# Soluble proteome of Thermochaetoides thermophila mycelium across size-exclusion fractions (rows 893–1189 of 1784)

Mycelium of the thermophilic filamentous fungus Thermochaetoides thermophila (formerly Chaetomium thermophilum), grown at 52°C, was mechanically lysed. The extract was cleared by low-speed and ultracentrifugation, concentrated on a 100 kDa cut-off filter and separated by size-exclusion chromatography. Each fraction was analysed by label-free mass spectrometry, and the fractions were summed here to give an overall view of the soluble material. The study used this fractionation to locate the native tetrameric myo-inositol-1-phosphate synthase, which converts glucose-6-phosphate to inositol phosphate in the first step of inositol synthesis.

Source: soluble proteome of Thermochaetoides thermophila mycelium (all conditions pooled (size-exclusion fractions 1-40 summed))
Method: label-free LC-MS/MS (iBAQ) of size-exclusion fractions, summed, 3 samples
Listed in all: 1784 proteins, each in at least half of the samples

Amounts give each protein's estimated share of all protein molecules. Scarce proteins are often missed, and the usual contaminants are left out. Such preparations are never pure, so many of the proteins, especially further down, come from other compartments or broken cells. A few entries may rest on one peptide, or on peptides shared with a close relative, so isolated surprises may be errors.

| gene name | protein id | protein name | amount (ppm) | found in |
| --- | --- | --- | --- | --- |
| CTHT_0006060 | G0RYB1 | Ubiquitin-like domain-containing protein | 46 | 3/3 |
| CTHT_0009680 | G0S0E0 | PH domain-containing protein | 46 | 3/3 |
| CTHT_0011710 | G0S0Y8 | Importin N-terminal domain-containing protein | 46 | 3/3 |
| CTHT_0026510 | G0S6K2 | Acetoacetate-CoA ligase-like protein | 46 | 3/3 |
| CTHT_0069900 | G0SHG1 | Uncharacterized protein | 45 | 3/3 |
| CTHT_0025430 | G0S5Z1 | C2H2-type domain-containing protein | 45 | 3/3 |
| CTHT_0073180 | G0SHS3 | CAP-Gly domain-containing protein | 44 | 3/3 |
| CTHT_0018940 | G0S2Y5 | DNA polymerase epsilon catalytic subunit | 44 | 3/3 |
| CTHT_0030370 | G0S3R7 | Phosphatidylglycerol/phosphatidylinositol transfer protein | 44 | 3/3 |
| CTHT_0024800 | G0S5M5 | Uncharacterized protein | 44 | 2/3 |
| CTHT_0045960 | G0S9I0 | choline-phosphate cytidylyltransferase | 44 | 3/3 |
| CTHT_0073020 | G0SHQ7 | ATP-dependent (S)-NAD(P)H-hydrate dehydratase | 44 | 3/3 |
| CTHT_0025770 | G0S677 | 4-aminobutyrate aminotransferase | 44 | 3/3 |
| CTHT_0017030 | G0S2F3 | Putative ER to golgi transport protein | 44 | 3/3 |
| CTHT_0054400 | G0SBQ4 | ATPase inhibitor, mitochondrial | 43 | 2/3 |
| CTHT_0026330 | G0S6I4 | Coatomer subunit delta | 43 | 3/3 |
| CTHT_0009050 | G0S078 | Large ribosomal subunit protein bL21m | 43 | 3/3 |
| CTHT_0028640 | G0S7S4 | Dehydrogenase-like protein | 43 | 3/3 |
| CTHT_0034460 | G0S6C8 | Carbamoyl phosphate synthase arginine-specific small chain | 43 | 3/3 |
| CTHT_0004120 | G0RZT5 | Putative transcription factor involved in RNA polymerase II transcription regulation | 43 | 3/3 |
| CTHT_0016200 | G0S271 | Putative RNA-binding protein | 42 | 3/3 |
| CTHT_0055020 | G0SBW4 | Actin-related protein 4 | 42 | 3/3 |
| CTHT_0035930 | G0S728 | GPN-loop GTPase | 42 | 3/3 |
| CTHT_0023990 | G0S540 | Glutathione synthetase | 42 | 3/3 |
| CTHT_0055500 | G0SC11 | Amidohydrolase 3 domain-containing protein | 42 | 3/3 |
| CTHT_0040360 | G0S9Y8 | Imidazole glycerol phosphate synthase hisHF | 41 | 2/3 |
| CTHT_0024080 | G0S549 | Uncharacterized protein | 41 | 3/3 |
| CTHT_0017500 | G0S2K0 | RBR-type E3 ubiquitin transferase | 41 | 3/3 |
| CTHT_0038820 | G0S3T9 | ARF GTPase activator-like protein | 41 | 3/3 |
| CTHT_0068680 | G0SH48 | 1,3-beta-glucanosyltransferase | 41 | 3/3 |
| CTHT_0002200 | G0RZ98 | Bms1-type G domain-containing protein | 41 | 3/3 |
| CTHT_0024940 | G0S5N9 | Ribosomal protein L1-like protein | 41 | 3/3 |
| CTHT_0016670 | G0S2B7 | Ubiquitin-conjugating enzyme E2-16 kDa | 40 | 3/3 |
| CTHT_0038110 | G0S8A3 | Putative mRNA decapping protein | 40 | 3/3 |
| CTHT_0019530 | G0S337 | Thymidylate synthase | 40 | 3/3 |
| CTHT_0012680 | G0S183 | Roadblock/LAMTOR2 domain-containing protein | 40 | 2/3 |
| CTHT_0058340 | G0SCT3 | L-arabinitol 4-dehydrogenase | 40 | 3/3 |
| CTHT_0038740 | G0S8N5 | Prp 4 CRoW domain-containing protein | 39 | 3/3 |
| CTHT_0002850 | G0RZG2 | Cytochrome c | 39 | 3/3 |
| CTHT_0044780 | G0S971 | Fumarylacetoacetase | 39 | 3/3 |
| CTHT_0000620 | G0RYU6 | Large ribosomal subunit protein bL28m | 39 | 3/3 |
| CTHT_0067800 | G0SGW4 | CID domain-containing protein | 39 | 3/3 |
| CTHT_0001560 | G0RZ35 | Putative ubiquitin fusion degradation protein | 39 | 3/3 |
| CTHT_0028710 | G0S7T1 | Ubiquitin-conjugating enzyme E2 2 | 39 | 3/3 |
| CTHT_0056290 | G0SC83 | Uncharacterized protein | 39 | 2/3 |
| CTHT_0026950 | G0S6U9 | Translation initiation factor 4B-like protein | 39 | 3/3 |
| CTHT_0037770 | G0S869 | Putative myosin I binding protein | 39 | 3/3 |
| CTHT_0015760 | G0S227 | acetylornithine transaminase | 39 | 3/3 |
| CTHT_0062090 | G0SE17 | Mitochondrial ribosomal protein l7-like protein | 38 | 3/3 |
| CTHT_0031070 | G0S484 | Tetratricopeptide repeat domain-containing protein | 38 | 3/3 |
| CTHT_0040650 | G0SA15 | Xaa-Pro aminopeptidase | 38 | 3/3 |
| CTHT_0036850 | G0S7M4 | Importin N-terminal domain-containing protein | 38 | 3/3 |
| CTHT_0014790 | G0S1T9 | Lipoyl synthase, mitochondrial | 38 | 3/3 |
| CTHT_0021740 | G0S3M0 | Large ribosomal subunit protein uL14m | 38 | 2/3 |
| CTHT_0021290 | G0S8C8 | Putative heat shock protein | 38 | 3/3 |
| CTHT_0005350 | G0RY44 | HECT-type E3 ubiquitin transferase | 38 | 3/3 |
| CTHT_0017170 | G0S2G7 | Glutamate decarboxylase-like protein | 38 | 3/3 |
| CTHT_0054180 | G0SBN2 | TUG ubiquitin-like domain-containing protein | 37 | 3/3 |
| CTHT_0058700 | G0SCX4 | Importin N-terminal domain-containing protein | 37 | 3/3 |
| CTHT_0058630 | G0SCW7 | Ubiquitin-like protein | 37 | 2/3 |
| CTHT_0059090 | G0SD63 | Tyrosine--tRNA ligase | 37 | 3/3 |
| CTHT_0070890 | G0SFH9 | Protein arginine methyltransferase NDUFAF7 | 37 | 3/3 |
| CTHT_0056940 | G0SCE6 | Protein phosphatase 1 regulatory subunit 7 | 37 | 3/3 |
| CTHT_0035270 | G0S6Q9 | Diphthine methyl ester synthase | 37 | 3/3 |
| CTHT_0015240 | G0S1Y0 | Putative calcium ion binding protein | 37 | 3/3 |
| CTHT_0036790 | G0S7L8 | ATP synthase subunit K, mitochondrial | 37 | 2/3 |
| CTHT_0064890 | G0SG35 | Uncharacterized protein | 37 | 3/3 |
| CTHT_0053140 | G0SDV6 | Uridine nucleosidase-like protein | 37 | 3/3 |
| CTHT_0063400 | G0SED9 | dihydroorotase | 37 | 3/3 |
| CTHT_0016050 | G0S256 | DNA-directed RNA polymerase II subunit RPB3 | 36 | 3/3 |
| CTHT_0019140 | G0S301 | Uncharacterized protein | 36 | 2/3 |
| CTHT_0026940 | G0S6U8 | Ribosome assembly protein 1 | 36 | 3/3 |
| CTHT_0029790 | G0S8G4 | Putative ribosomal protein | 36 | 3/3 |
| CTHT_0050500 | G0SD22 | Large ribosomal subunit protein bL27m | 36 | 3/3 |
| CTHT_0003590 | G0RZN4 | Eukaryotic translation initiation factor 3 subunit D | 36 | 3/3 |
| CTHT_0058450 | G0SCU4 | Eukaryotic translation initiation factor 4E-like protein | 36 | 2/3 |
| CTHT_0032980 | G0S5H5 | 6-phosphogluconate dehydrogenase NADP-binding domain-containing protein | 36 | 3/3 |
| CTHT_0047790 | G0SAU2 | Translin-like protein | 36 | 3/3 |
| CTHT_0061710 | G0SFE0 | Arsenite translocating ATPase-like protein | 36 | 3/3 |
| CTHT_0059440 | G0SER5 | dynamin GTPase | 36 | 3/3 |
| CTHT_0067980 | G0SGY2 | rRNA 2'-O-methyltransferase fibrillarin | 36 | 3/3 |
| CTHT_0006740 | G0RYH8 | F-box domain-containing protein | 35 | 3/3 |
| CTHT_0023060 | G0S4P5 | Eukaryotic peptide chain release factor subunit 1-like protein | 35 | 3/3 |
| CTHT_0072540 | G0SFY0 | Pre-mRNA-processing factor 19 | 35 | 2/3 |
| CTHT_0038140 | G0S8A6 | Putative pre-mRNA splicing protein | 35 | 3/3 |
| CTHT_0054050 | G0SBL9 | U2 small nuclear ribonucleoprotein B'-like protein | 35 | 3/3 |
| CTHT_0057100 | G0SCG2 | Ubiquinone biosynthesis monooxygenase-like protein | 35 | 3/3 |
| CTHT_0039030 | G0S3V6 | Putative GATA zinc finger protein | 35 | 3/3 |
| CTHT_0039220 | G0S3X5 | DNA replication licensing factor MCM6 | 34 | 3/3 |
| CTHT_0025670 | G0S615 | U1 small nuclear ribonucleoprotein 70 kDa-like protein | 34 | 3/3 |
| CTHT_0062040 | G0SE12 | Elongator complex protein 2 | 34 | 3/3 |
| CTHT_0047810 | G0SAU4 | J domain-containing protein | 34 | 3/3 |
| CTHT_0065260 | G0SG70 | Small nuclear ribonucleoprotein Sm D3 | 34 | 3/3 |
| CTHT_0022420 | G0S436 | Glutamate 5-kinase-like protein | 34 | 3/3 |
| CTHT_0055180 | G0SBX9 | RNA recognition motif-containing protein | 34 | 3/3 |
| CTHT_0018720 | G0S2W4 | Tyrosinase copper-binding domain-containing protein | 34 | 2/3 |
| CTHT_0053980 | G0SBL2 | Probable 26S proteasome regulatory subunit p27 | 34 | 3/3 |
| CTHT_0014160 | G0S1M7 | Uncharacterized protein | 34 | 2/3 |
| CTHT_0063700 | G0SEG8 | Uncharacterized protein | 33 | 2/3 |
| CTHT_0015520 | G0S206 | Putative transcription factor | 33 | 3/3 |
| CTHT_0016600 | G0S2B0 | tRNA (guanine(9)-N1)-methyltransferase | 33 | 3/3 |
| CTHT_0054380 | G0SBQ2 | Uncharacterized protein | 33 | 3/3 |
| CTHT_0064040 | G0SEK2 | Uncharacterized protein | 33 | 2/3 |
| CTHT_0072080 | G0SFT6 | Thioredoxin domain-containing protein | 33 | 2/3 |
| CTHT_0015780 | G0S229 | Zn(2)-C6 fungal-type domain-containing protein | 33 | 3/3 |
| CTHT_0073570 | G0SHW1 | Lysyl-tRNA synthetase | 32 | 3/3 |
| CTHT_0051640 | G0SDF9 | Ras-like protein | 32 | 3/3 |
| CTHT_0071250 | G0SFL3 | Putative pre-mRNA splicing factor | 32 | 3/3 |
| CTHT_0004320 | G0RZV3 | N-acetylmuramoyl-L-alanine amidase | 32 | 2/3 |
| CTHT_0069790 | G0SHF0 | Histone acetyltransferase type B catalytic subunit | 32 | 3/3 |
| CTHT_0067500 | G0SGT5 | Serine/threonine-protein phosphatase | 32 | 3/3 |
| CTHT_0037900 | G0S882 | Putative chromatin structure remodeling complex protein | 32 | 3/3 |
| CTHT_0035620 | G0S6Z8 | Kinase | 32 | 3/3 |
| CTHT_0039860 | G0S8P4 | Uncharacterized protein | 32 | 2/3 |
| CTHT_0059120 | G0SD66 | Putative COP9 signalosome protein | 32 | 3/3 |
| CTHT_0060560 | G0SF25 | Urease | 32 | 3/3 |
| CTHT_0068390 | G0SH21 | ATP-dependent Clp protease proteolytic subunit | 32 | 3/3 |
| MCM7 | G0SCH4 | DNA replication licensing factor MCM7 | 32 | 2/3 |
| CTHT_0005850 | G0RY90 | ATP synthase subunit 5, mitochondrial | 31 | 3/3 |
| CTHT_0007940 | G0RZX2 | non-specific serine/threonine protein kinase | 31 | 3/3 |
| CTHT_0039360 | G0S493 | uridine/cytidine kinase | 31 | 3/3 |
| CTHT_0004030 | G0RZS6 | Mitochondrial division protein 1 | 31 | 2/3 |
| CTHT_0037120 | G0S7Q0 | 37S ribosomal protein S12-like protein | 31 | 3/3 |
| CTHT_0055590 | G0SC19 | Uncharacterized protein | 31 | 3/3 |
| CTHT_0048990 | G0SB58 | UDP-glucose-glycoprotein glucosyltransferase-like protein | 30 | 3/3 |
| CTHT_0058950 | G0SCZ8 | Ribonuclease P-like protein | 30 | 3/3 |
| CTHT_0049390 | G0SB94 | Hydrolase-like protein | 30 | 3/3 |
| CTHT_0066300 | G0SGH0 | ribose-phosphate diphosphokinase | 30 | 3/3 |
| CTHT_0055850 | G0SC42 | RRM domain-containing protein | 30 | 3/3 |
| CTHT_0067190 | G0SGQ5 | Mitochondrial protein import protein mas5-like protein | 30 | 3/3 |
| COQ3 | G0S8Y6 | Ubiquinone biosynthesis O-methyltransferase, mitochondrial | 30 | 3/3 |
| CTHT_0027620 | G0S768 | RNA helicase | 30 | 3/3 |
| DBP2 | G0SFM2 | ATP-dependent RNA helicase DBP2 | 30 | 3/3 |
| CTHT_0057060 | G0SCF8 | NEDD8-activating enzyme E1 catalytic subunit | 30 | 3/3 |
| CTHT_0058480 | G0SCU7 | DNA-directed RNA polymerase subunit | 30 | 3/3 |
| CTHT_0023640 | G0S506 | Mitochondrial import inner membrane translocase subunit | 29 | 2/3 |
| CTHT_0020140 | G0S391 | Glutathione S-transferase-like protein | 29 | 3/3 |
| CTHT_0073660 | G0SHX0 | PhoD-like phosphatase domain-containing protein | 29 | 2/3 |
| CTHT_0042300 | G0SAH4 | Class E vacuolar protein-sorting machinery protein HSE1 | 29 | 3/3 |
| CTHT_0055600 | G0SC20 | protein disulfide-isomerase | 29 | 3/3 |
| CTHT_0062380 | G0SE45 | Putative ribosomal protein | 29 | 3/3 |
| CTHT_0043460 | G0S8U5 | Large ribosomal subunit protein uL6m | 29 | 3/3 |
| CTHT_0054910 | G0SBV3 | MIP18 family-like domain-containing protein | 29 | 3/3 |
| CTHT_0008470 | G0S023 | Uncharacterized protein | 29 | 3/3 |
| CTHT_0001040 | G0RYY7 | Uncharacterized protein | 29 | 3/3 |
| CTHT_0034790 | G0S6G0 | Ribosomal protein | 29 | 2/3 |
| CTHT_0058080 | G0SCQ7 | DNA replication complex GINS protein PSF1 | 28 | 3/3 |
| CTHT_0066530 | G0SGJ3 | Arginine biosynthesis bifunctional protein ArgJ, mitochondrial | 28 | 3/3 |
| CTHT_0020730 | G0S3E5 | Glucoamylase | 28 | 3/3 |
| CTHT_0036520 | G0S7E0 | Cytochrome b-c1 complex subunit Rieske, mitochondrial | 28 | 3/3 |
| CTHT_0071450 | G0SFN1 | sphingolipid C(9)-methyltransferase | 28 | 3/3 |
| CTHT_0019770 | G0S359 | Small ribosomal subunit protein mS37 | 28 | 3/3 |
| CTHT_0025930 | G0S693 | Cleavage and polyadenylation specificity factor subunit 5 | 28 | 2/3 |
| CTHT_0058370 | G0SCT6 | nicotinate phosphoribosyltransferase | 27 | 2/3 |
| CTHT_0038630 | G0S8M6 | 2-nitropropane dioxygenase-like protein | 27 | 3/3 |
| CTHT_0005820 | G0RY88 | Putative mitochondrial phosphate carrier protein | 27 | 3/3 |
| katG | G0SFS6 | Catalase-peroxidase | 27 | 3/3 |
| CTHT_0072180 | G0SFU6 | Large ribosomal subunit protein uL15/eL18 domain-containing protein | 27 | 3/3 |
| CTHT_0044100 | G0S906 | Putative SCP160 protein | 27 | 3/3 |
| CTHT_0051970 | G0SDJ1 | Large ribosomal subunit protein bL17m | 27 | 2/3 |
| CTHT_0027750 | G0S781 | Alpha N-terminal protein methyltransferase 1 | 27 | 3/3 |
| CTHT_0059470 | G0SER8 | Ubiquitin-like protein | 27 | 3/3 |
| CTHT_0031090 | G0S486 | aldehyde dehydrogenase (NAD(+)) | 27 | 3/3 |
| CTHT_0012230 | G0S138 | phosphoadenylyl-sulfate reductase (thioredoxin) | 27 | 2/3 |
| CTHT_0014340 | G0S1P5 | Pantothenate kinase-like protein | 27 | 3/3 |
| CTHT_0046670 | G0S9P9 | Beta-glucosidase cel3A | 27 | 3/3 |
| CTHT_0052350 | G0SDM9 | cAMP-dependent protein kinase regulatory subunit | 27 | 3/3 |
| CTHT_0071970 | G0SFS7 | Secreted protein | 26 | 2/3 |
| CTHT_0039970 | G0S8Q5 | O-methyltransferase-like protein | 26 | 3/3 |
| CTHT_0045300 | G0S9C1 | DNA-directed RNA polymerase subunit | 26 | 3/3 |
| PIM1 | G0S8D7 | Lon protease homolog, mitochondrial | 26 | 3/3 |
| CTHT_0052450 | G0SDN9 | Coatomer subunit epsilon | 26 | 3/3 |
| CTHT_0056420 | G0SC95 | WIBG Mago-binding domain-containing protein | 26 | 3/3 |
| CTHT_0036240 | G0S7B3 | Galactose-1-phosphate uridylyltransferase | 26 | 3/3 |
| CTHT_0043960 | G0S8Z2 | PH domain-containing protein | 25 | 3/3 |
| CTHT_0048280 | G0SAY9 | Nucleolar essential protein 1 | 25 | 3/3 |
| CTHT_0021670 | G0S3L3 | Nudix hydrolase domain-containing protein | 25 | 3/3 |
| PNO1 | G0S3T2 | Pre-rRNA-processing protein PNO1 | 25 | 3/3 |
| CTHT_0038240 | G0S8B4 | Oligopeptide transporter-like protein | 25 | 2/3 |
| CTHT_0037150 | G0S7V7 | DNA-directed RNA polymerase-like protein | 25 | 3/3 |
| CTHT_0052390 | G0SDN3 | Glutamate--cysteine ligase | 25 | 3/3 |
| CTHT_0020840 | G0S3F6 | L-amino-acid oxidase-like protein | 25 | 2/3 |
| CTHT_0064840 | G0SG30 | N-acetyltransferase-like protein | 25 | 3/3 |
| CTHT_0035430 | G0S6S5 | Uncharacterized protein | 25 | 3/3 |
| NSP1 | G0SBQ3 | Nucleoporin NSP1 | 25 | 3/3 |
| CTHT_0060350 | G0SF05 | NADH-cytochrome b5 reductase | 24 | 3/3 |
| CTHT_0024380 | G0S5D1 | COP9 signalosome complex subunit 1 | 24 | 3/3 |
| CTHT_0071400 | G0SFM7 | PB1 domain-containing protein | 24 | 3/3 |
| CTHT_0045510 | G0S9E0 | DNA-directed RNA polymerase subunit beta | 24 | 3/3 |
| CTHT_0009420 | G0S0B4 | Nuclear protein localization protein 4 | 24 | 3/3 |
| CTHT_0020680 | G0S3E1 | FAD-dependent oxidoreductase 2 FAD-binding domain-containing protein | 24 | 3/3 |
| CTHT_0062300 | G0SE38 | Uncharacterized protein | 24 | 3/3 |
| CTHT_0066740 | G0SGL3 | tRNA N(3)-methylcytidine methyltransferase | 24 | 3/3 |
| COQ5 | G0S8V1 | 2-methoxy-6-polyprenyl-1,4-benzoquinol methylase, mitochondrial | 24 | 3/3 |
| CTHT_0013150 | G0S1C9 | RRM domain-containing protein | 24 | 2/3 |
| CTHT_0024610 | G0S5F4 | Thioredoxin domain-containing protein | 24 | 3/3 |
| CTHT_0037100 | G0S7P8 | Protein kinase C-like | 24 | 3/3 |
| CTHT_0064850 | G0SG31 | 5'-Nucleotidase C-terminal domain-containing protein | 24 | 3/3 |
| CTHT_0045280 | G0S9C0 | Ring finger-like protein | 24 | 2/3 |
| INT6 | G0S383 | Eukaryotic translation initiation factor 3 subunit E | 24 | 3/3 |
| CTHT_0068110 | G0SGZ5 | Importin N-terminal domain-containing protein | 24 | 3/3 |
| CTHT_0058870 | G0SCZ0 | Guanine nucleotide exchange factor synembryn-like protein | 24 | 3/3 |
| CTHT_0009250 | G0S097 | GPN-loop GTPase 3 | 24 | 3/3 |
| CTHT_0004500 | G0RXW2 | Uncharacterized protein | 24 | 3/3 |
| CTHT_0007830 | G0RYT5 | Phosphoinositide phospholipase C | 24 | 3/3 |
| CTHT_0067100 | G0SGP6 | Alpha-mannosidase | 23 | 3/3 |
| CTHT_0058350 | G0SCT4 | ATP synthase-like protein | 23 | 2/3 |
| SEY1 | G0RYQ1 | GB1/RHD3-type G domain-containing protein | 23 | 3/3 |
| CTHT_0053730 | G0SBI8 | Dihydroneopterin aldolase-like protein | 23 | 3/3 |
| CTHT_0063810 | G0SEH9 | Uncharacterized protein | 23 | 3/3 |
| CTHT_0032610 | G0S584 | GTP-binding protein | 23 | 3/3 |
| CTHT_0033180 | G0S5J5 | Cell division control protein 73 C-terminal domain-containing protein | 23 | 3/3 |
| CTHT_0033850 | G0S5W4 | Major facilitator superfamily (MFS) profile domain-containing protein | 23 | 3/3 |
| CTHT_0017470 | G0S2J7 | Putative ADP-ribosylation factor-binding protein | 23 | 3/3 |
| EFM4 | G0S6J0 | Protein-lysine N-methyltransferase EFM4 | 23 | 3/3 |
| CTHT_0040920 | G0SA41 | Putative tRNA (cytidine(32)/guanosine(34)-2'-O)-methyltransferase | 23 | 3/3 |
| CTHT_0043610 | G0S8W0 | Uncharacterized protein | 23 | 3/3 |
| CTHT_0058440 | G0SCU3 | Uncharacterized protein | 23 | 3/3 |
| CTHT_0037000 | G0S7N9 | Peptide hydrolase | 23 | 3/3 |
| CTHT_0069000 | G0SH76 | BAR domain-containing protein | 22 | 3/3 |
| CTHT_0007230 | G0RYM6 | Uncharacterized protein | 22 | 3/3 |
| CTHT_0036280 | G0S7B7 | Uncharacterized protein | 22 | 3/3 |
| CTHT_0039390 | G0S496 | Putative GTP-binding protein | 22 | 3/3 |
| CTHT_0057850 | G0SCN4 | Thioredoxin-like protein | 22 | 2/3 |
| CTHT_0072890 | G0SHP5 | DNL-type domain-containing protein | 22 | 3/3 |
| CTHT_0052280 | G0SDM2 | Ubiquitin-like modifier-activating enzyme ATG7 | 22 | 3/3 |
| CTHT_0048500 | G0SB11 | THUMP domain-containing protein | 22 | 3/3 |
| CTHT_0039150 | G0S3W8 | Cullin-1 | 22 | 3/3 |
| CTHT_0023500 | G0S4T9 | Protein kinase domain-containing protein | 22 | 3/3 |
| CTHT_m000140 | G1DJ97 | Ribosomal protein S3 | 22 | 3/3 |
| CTHT_0043870 | G0S8Y4 | Uncharacterized protein | 22 | 3/3 |
| CTHT_0051100 | G0SDA7 | Transcription elongation factor Spt6 | 22 | 3/3 |
| CTHT_0054420 | G0SBQ6 | Putative ribosomal protein | 22 | 3/3 |
| CTHT_0034180 | G0S649 | NADPH:adrenodoxin oxidoreductase, mitochondrial | 22 | 3/3 |
| CTHT_0026420 | G0S6J3 | Ubiquitin carboxyl-terminal hydrolase-like protein | 22 | 3/3 |
| CTHT_0061020 | G0SF71 | pyridoxal kinase | 22 | 3/3 |
| CTHT_0041440 | G0SA93 | Putative membrane bound hemoprotein | 22 | 2/3 |
| CTHT_0018200 | G0S2R6 | Zinc finger domain-containing protein | 22 | 3/3 |
| CTHT_0001800 | G0RZ59 | Uncharacterized protein | 21 | 3/3 |
| PAC1 | G0S3A8 | Nuclear distribution protein PAC1 | 21 | 3/3 |
| CTHT_0038390 | G0S8K3 | Endocytosis protein 3 | 21 | 3/3 |
| CTHT_0012690 | G0S184 | Helicase-like protein | 21 | 3/3 |
| CTHT_0003570 | G0RZN3 | LSM complex subunit LSm2 | 21 | 3/3 |
| CTHT_0038870 | G0S3U3 | Uncharacterized protein | 21 | 3/3 |
| CTHT_0023800 | G0S522 | 3-isopropylmalate dehydrogenase | 21 | 3/3 |
| CTHT_0028880 | G0S7U8 | Alb1-domain-containing protein | 21 | 3/3 |
| CTHT_0070140 | G0SHI5 | J domain-containing protein | 21 | 3/3 |
| CTHT_0052290 | G0SDM3 | Deoxycytidylate deaminase | 21 | 3/3 |
| CTHT_0012650 | G0S180 | Uncharacterized protein | 20 | 3/3 |
| CTHT_0022230 | G0S418 | Putative FMN binding protein | 20 | 3/3 |
| uba4 | G0SC54 | Adenylyltransferase and sulfurtransferase uba4 | 20 | 3/3 |
| CTHT_0042280 | G0SAH2 | Protein farnesyltransferase subunit beta | 20 | 3/3 |
| CTHT_0051940 | G0SDI8 | Delta-aminolevulinic acid dehydratase | 20 | 3/3 |
| CTHT_0023700 | G0S512 | RNA helicase | 20 | 3/3 |
| CTHT_0044590 | G0S953 | DUF7871 domain-containing protein | 20 | 2/3 |
| CTHT_0057190 | G0SCG9 | Phosphotransferase | 20 | 3/3 |
| CTHT_0021480 | G0S3J5 | Serine/threonine-protein kinase RIO1 | 20 | 3/3 |
| CTHT_0020060 | G0S384 | Large ribosomal subunit protein mL49 | 20 | 3/3 |
| CTHT_0046740 | G0S9Q6 | Putative FAD binding protein | 20 | 2/3 |
| CTHT_0014300 | G0S1P1 | Ribosomal RNA-processing protein 43 | 19 | 3/3 |
| NUP152 | G0SDP9 | Nucleoporin NUP152 | 19 | 3/3 |
| CTHT_0036100 | G0S799 | Peptide hydrolase | 19 | 3/3 |
| CTHT_0071060 | G0SFJ5 | ribonucleoside-diphosphate reductase | 19 | 3/3 |
| CTHT_0002190 | G0RZ97 | Urease accessory protein ureG-like protein | 19 | 3/3 |
| CTHT_0016880 | G0S2D8 | mRNA 3'-end-processing protein RNA14 | 19 | 3/3 |
| CTHT_0051760 | G0SDH1 | Replication protein A subunit | 19 | 3/3 |
| CTHT_0003200 | G0RZJ7 | AMP deaminase | 19 | 3/3 |
| CTHT_0013200 | G0S1D4 | Glutamyl-tRNA(Gln) amidotransferase subunit A, mitochondrial | 19 | 3/3 |
| CTHT_0074650 | G0SI63 | EKC/KEOPS complex subunit CGI121 | 19 | 3/3 |
| CTHT_0000880 | G0RYX1 | Uncharacterized protein | 19 | 3/3 |
| CTHT_0071590 | G0SFP4 | RRM domain-containing protein | 19 | 3/3 |
| CTHT_0001170 | G0RZ00 | III C-methyltransferase-like protein | 19 | 3/3 |
| CTHT_0024250 | G0S5B8 | Deacetylase-like protein | 19 | 2/3 |
| CTHT_0059790 | G0SEV0 | N(6)-L-threonylcarbamoyladenine synthase | 19 | 3/3 |
| CTHT_0070330 | G0SHK4 | Exportin-T | 19 | 3/3 |
| CTHT_0051690 | G0SDG4 | Threo-3-hydroxyaspartate ammonia-lyase-like protein | 18 | 3/3 |
| CTHT_0005830 | G0RY89 | tRNA wybutosine-synthesizing protein 4 | 18 | 3/3 |
| CTHT_0002870 | G0RZG4 | Ribosomal RNA-processing protein 42 | 18 | 3/3 |
| CTHT_0057470 | G0SCJ6 | Putative polyadenylation factor | 18 | 2/3 |
| CTHT_0025910 | G0S691 | Putative resistance protein | 18 | 3/3 |
| CTHT_0029840 | G0S8G9 | Eukaryotic translation initiation factor 5B | 18 | 3/3 |
| CTHT_0035880 | G0S723 | Histone transcription regulator 3 homolog | 18 | 3/3 |
| CTHT_0028270 | G0S7I6 | Elongator complex protein 5 | 18 | 2/3 |
| CTHT_0008160 | G0RZZ4 | Serine-type endopeptidase-like protein | 18 | 3/3 |
| CTHT_0064690 | G0SG16 | Beta-xylosidase C-terminal Concanavalin A-like domain-containing protein | 18 | 3/3 |
| CTHT_0062840 | G0SE84 | Uncharacterized protein | 18 | 3/3 |
| CTHT_0002560 | G0RZD3 | Cyclin dependent-like protein | 18 | 3/3 |
| CTHT_0011670 | G0S0Y4 | Sm domain-containing protein | 18 | 3/3 |
| CTHT_0031690 | G0S4N9 | Zn(2)-C6 fungal-type domain-containing protein | 18 | 3/3 |
| CTHT_0070720 | G0SFG4 | Putative actin cross-linking protein | 18 | 3/3 |
| CTHT_0066440 | G0SGI4 | Putative mitochondrial translation system protein | 18 | 3/3 |
| CTHT_0006820 | G0RYI5 | RuvB-like helicase | 17 | 3/3 |
| CTHT_0063500 | G0SEE9 | Ketoreductase domain-containing protein | 17 | 3/3 |
| CTHT_0028430 | G0S7Q3 | Glycogen [starch] synthase | 17 | 3/3 |
| CTHT_0057200 | G0SCH0 | Cystathionine gamma-synthase-like protein | 17 | 2/3 |
| CTHT_0063470 | G0SEE6 | Translation initiation factor eIF2B subunit beta | 17 | 3/3 |
| CTHT_0058670 | G0SCX1 | Myosin-1 | 17 | 3/3 |